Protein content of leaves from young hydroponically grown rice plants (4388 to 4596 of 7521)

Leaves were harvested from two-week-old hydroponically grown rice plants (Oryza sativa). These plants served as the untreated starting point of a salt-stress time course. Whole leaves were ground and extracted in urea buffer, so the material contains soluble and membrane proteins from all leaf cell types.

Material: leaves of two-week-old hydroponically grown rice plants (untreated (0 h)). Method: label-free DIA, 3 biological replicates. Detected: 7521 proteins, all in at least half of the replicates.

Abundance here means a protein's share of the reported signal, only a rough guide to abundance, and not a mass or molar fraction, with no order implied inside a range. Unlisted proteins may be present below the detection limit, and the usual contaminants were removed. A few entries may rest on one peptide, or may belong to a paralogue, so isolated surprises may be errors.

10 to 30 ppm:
• 2ODD33 Homoarginine-6-hydroxylase 2-ODD-233
• ACBP4 Acyl-CoA-binding domain-containing protein 4
• ASB2 Anthranilate synthase beta subunit 2, chloroplastic
• BGLU18 Beta-glucosidase 18
• BURP3 BURP domain-containing protein 3
• CAD8B Probable cinnamyl alcohol dehydrogenase 8B
• CYP72A33 Cytochrome P450 monooxygenase
• EXLA2 Expansin-like A2
• GATA17 GATA transcription factor 17
• GLB Nitrogen regulatory protein P-II homolog
• HAK7 Potassium transporter 7
• KIN13A Kinesin-like protein KIN-13A
• LIS S-(+)-linalool synthase, chloroplastic
• LOC_Os03g35540 Retrotransposon protein, putative, unclassified
• LOC_Os03g44660 5'-nucleotidase
• LOC_Os11g14160 Transposon protein, putative, ping/pong/SNOOPY sub-class
• LOC_Os11g16410 At3g03330/T21P5_25
• LOC_Os11g16550 GUN4, putative
• LOC_Os11g24570 Expressed protein
• LOC_Os11g37070 Expressed protein
• MGD1 Probable monogalactosyldiacylglycerol synthase 1, chloroplastic
• ML2 Protein MEI2-like 2
• MRS2-B Magnesium transporter MRS2-B
• MYC2 Transcription factor MYC2
• NIT4 Bifunctional nitrilase/nitrile hydratase NIT4
• OEP21 Outer envelope pore protein 21, chloroplastic
• OJ1003_C06.101 Uncharacterized protein
• OJ1066_B03.125 DNA topoisomerase I
• OJ1124_H03.17 tRNA (guanine-N(7)-)-methyltransferase non-catalytic subunit
• OJ1612_A04.102 Os07g0546100 protein
• OJ1710_H11.105-1 CND41, chloroplast nucleoid DNA binding protein
• OJ1754_E06.16 Ethylene-responsive small GTP-binding protein
• Os01g0104100 Os01g0104100 protein
• Os01g0144340 Os01g0144340 protein
• Os01g0200000 Autophagocytosis protein
• Os01g0266000 Os01g0266000 protein
• Os01g0299400 Os01g0299400 protein
• Os01g0331900 Golgi apparatus membrane protein TVP23
• Os01g0332100 Alkaline/neutral invertase
• Os01g0589000 30S ribosomal protein S1-like
• Os01g0604700 Os01g0604700 protein
• Os01g0652100 Lustrin A-like
• Os01g0662700 Os01g0662700 protein
• Os01g0663500 4a-hydroxytetrahydrobiopterin dehydratase
• Os01g0679600 Os01g0679600 protein
• Os01g0743400 tryptophan--tRNA ligase
• Os01g0752800 Os01g0752800 protein
• Os01g0840100 HSP70
• Os01g0860400 chitinase
• Os01g0889800 Os01g0889800 protein
• Os01g0918200 Small ubiquitin-related modifier
• Os01g0925800 Os01g0925800 protein
• Os01g0951500 Os01g0951500 protein
• Os01g0958700 Os01g0958700 protein
• Os01g0959000 Os01g0959000 protein
• Os02g0130100 glutaminase
• Os02g0205200 Os02g0205200 protein
• Os02g0224200 Serine/threonine protein phosphatase 2A 55 kDa regulatory subunit B beta isoform
• Os02g0230100 Os02g0230100 protein
• Os02g0244600 Os02g0244600 protein
• Os02g0245100 Peroxin-7
• Os02g0320300 Chalcone-flavonone isomerase family protein
• Os02g0465400 7-dehydrocholesterol reductase
• Os02g0553600 Os02g0553600 protein
• Os02g0593500 Phosphate transporter
• Os02g0614200 Os02g0614200 protein
• Os02g0626600 Phenylalanine ammonia-lyase
• Os02g0657600 Os02g0657600 protein
• Os02g0708400 Kinesin light chain
• Os02g0795300 Os02g0795300 protein
• Os02g0824500 DNA-binding protein
• Os03g0110400 Os03g0110400 protein
• Os03g0157600 Os03g0157600 protein
• Os03g0164700 Os03g0164700 protein
• Os03g0219700/Os02g0636300 DEAD-box ATP-dependent RNA helicase 47B
• Os03g0289200 Protein YIP
• Os03g0308500 DEAD-box ATP-dependent RNA helicase 24
• Os03g0367000 peptidylprolyl isomerase
• Os03g0639700 Os03g0639700 protein
• Os03g0668900 Acidic leucine-rich nuclear phosphoprotein 32-related protein 2
• Os03g0690000 Costars family protein
• Os03g0781400 ribose-5-phosphate isomerase
• Os03g0824400 Dolichol-phosphate mannosyltransferase subunit 1
• Os03g0833900 Deoxycytidine deaminase
• Os03g28290 Transposon protein, putative, unclassified
• Os04g0106000 Os04g0106000 protein
• Os04g0127200 Os04g0127200 protein
• Os04g0179200 Momilactone A synthase
• Os04g0446500 peptidylprolyl isomerase
• Os04g0465500 OSJNBb0048E02.11 protein
• Os04g0479300 Os04g0479300 protein
• Os04g0492100 RBR-type E3 ubiquitin transferase
• Os04g0594400 OSJNBa0009P12.34 protein
• Os04g0602500 Pectin acetylesterase
• Os04g0608100 Os04g0608100 protein
• Os05g0100401 Os05g0100401 protein
• Os05g0142400 Os05g0142400 protein
• Os05g0179800 Os05g0179800 protein
• Os05g0370700 Esterase
• Os05g0405600 Os05g0405600 protein
• Os05g0462500 Os05g0462500 protein
• Os05g0507300 Calreticulin
• Os05g0527800 Os05g0527800 protein
• Os05g0566500 Eukaryotic translation initiation factor 3 subunit D
• Os05g0573200 Isocitrate dehydrogenase
• Os05g0592100 ATP-dependent Clp protease proteolytic subunit
• Os06g0103700 Glutamine cyclotransferase
• Os06g0130800 Histone H1
• Os06g0150400 Os06g0150400 protein
• Os06g0160400 Os06g0160400 protein
• Os06g0174400 Os06g0174400 protein
• Os06g0237502 Os06g0237502 protein
• Os06g0546500 Peroxidase
• Os06g0586000 Os06g0586000 protein
• Os06g0618100 Zinc finger CCCH domain-containing protein 44
• Os06g0682700 Os06g0682700 protein
• Os06g0724600 Os06g0724600 protein
• Os06g0725000 Os06g0725000 protein
• Os07g0456400 Os07g0456400 protein
• Os07g0526600 Os07g0526600 protein
• Os07g0544900 Os07g0544900 protein
• Os07g0623400 Transcription elongation factor SPT4 homolog
• Os08g0110500 RING-type E3 ubiquitin transferase
• Os08g0119000 COP9 signalosome complex subunit 3
• Os08g0269700 Os08g0269700 protein
• Os08g0427700 Probable histone H2A.3
• Os08g0547100 Probable 6-phosphogluconolactonase 3, chloroplastic
• Os09g0270900 Os09g0270900 protein
• Os09g0401200 TPR repeat-containing thioredoxin TDX
• Os09g0451000 aminocyclopropanecarboxylate oxidase
• Os09g0482780 Os09g0482780 protein
• Os09g0497700 Os09g0497700 protein
• Os09g0567000 Os09g0567000 protein
• Os11g0143400 Os11g0143400 protein
• Os11g0227200 Os11g0227200 protein
• Os11g0472500/Os08g0528500 GDT1-like protein 3
• Os11g0562100 Terpene cyclase/mutase family member
• Os11g0658800 Os11g0658800 protein
• Os11g0703100 Os11g0703100 protein
• Os12g0129400 Os12g0129400 protein
• Os12g0168000 Os12g0168000 protein
• Os12g0405100 Zinc finger CCCH domain-containing protein 66
• Os12g0497400 eIF-2B GDP-GTP exchange factor subunit alpha
• Os12g0562900 Prefoldin subunit 3
• Os12g15420 Putative pre-mRNA-splicing factor cwc-22
• OSJNBa0010K08.27 RNA helicase
• OSJNBa0032G11.21 Ribosomal S1 protein (With alternative splicing)
• OSJNBa0042I09.10 E3 ubiquitin-protein ligase RNF170
• OSJNBa0042I09.24 Nicotinate phosphoribosyltransferase
• OSJNBa0060A14.17 pectinesterase
• OSJNBa0064I23.27 Mediator of RNA polymerase II transcription subunit 25
• OSJNBa0079B15.8 Proteasome assembly chaperone 2
• OSJNBb0041B22.109 Receptor-like serine/threonine-protein kinase
• OSJNBb0062P14.116-1 ORMDL2
• OsJ_00688 Fe2OG dioxygenase domain-containing protein
• OsJ_00779 Terminal flower1
• OsJ_01100 Uncharacterized protein
• OsJ_02601 NECAP PHear domain-containing protein
• OsJ_04772 Uncharacterized protein
• OsJ_05250 Titin-like
• OsJ_05505 Ubiquitin thioesterase OTU
• OsJ_05590 Protein kinase domain-containing protein
• OsJ_06593 SNARE-interacting protein KEULE
• OsJ_08118 Uncharacterized protein
• OsJ_09739 Bifunctional inhibitor/plant lipid transfer protein/seed storage helical domain-containing protein
• OsJ_09879 DNA-directed RNA polymerase
• OsJ_10054 Uncharacterized protein
• OsJ_10547 4-coumarate--CoA ligase
• OsJ_10744 GOST seven transmembrane domain-containing protein
• OsJ_11452 Peroxidase
• OsJ_13175 Smr domain-containing protein
• OsJ_15368 Trafficking protein particle complex subunit 2
• OsJ_16390 OSJNBa0033G05.14 protein
• OsJ_16438 Aspergillus nuclease S1
• OsJ_16520 TLDc domain-containing protein
• OsJ_16793 Cytochrome c oxidase assembly factor 3 mitochondrial coiled-coil domain-containing protein
• OsJ_16815 RRM domain-containing protein
• OsJ_16928 Genomic DNA, chromosome 5, clone:P0699E04
• OsJ_19137 Calreticulin
• OsJ_22633 MINDY deubiquitinase domain-containing protein
• OsJ_22874 Peroxidase
• OsJ_23316 PPIase cyclophilin-type domain-containing protein
• OsJ_24286 Glycosyltransferase
• OsJ_24988 Saccharopine dehydrogenase NADP binding domain-containing protein
• OsJ_30203 glutathione transferase
• OsJ_32292 Peptidase A1 domain-containing protein
• OsJ_32408 Flavin-containing monooxygenase
• OsJ_33059 BZIP domain-containing protein
• OsJ_33333 Peroxidase
• OsJ_35798 Coilin tudor domain-containing protein
• OsJ_36386 Acyl-CoA-binding domain-containing protein
• OsPCS2 glutathione gamma-glutamylcysteinyltransferase
• OST3 Probable dolichyl-diphosphooligosaccharide--protein glycosyltransferase subunit 3
• P0477A12.34 Ubiquinol-cytochrome c chaperone domain-containing protein
• P0477F03.104 2-oxoglutarate-dependent dioxygenase
• P0482C06.3-1 Peroxisomal membrane protein PEX14
• P0556B08.19-2 VWFA domain-containing protein
• P0585G03.23 DegP2 protease
• PEX11-3 Peroxisomal membrane protein 11-3
• PIP1-3 Aquaporin PIP 1-3
• RAB5A Ras-related protein Rab5A
• RF2a Transcription factor RF2a
• RGP1 Ras-related protein RGP1
• RPA2A Replication protein A 32 kDa subunit A
• rpl22 Large ribosomal subunit protein uL22c
• SCP26 Serine carboxypeptidase-like 26
• TATC Sec-independent protein translocase protein TATC, chloroplastic
• ZB8 Phenylalanine ammonia-lyase
• ZHD5 Zinc-finger homeodomain protein 5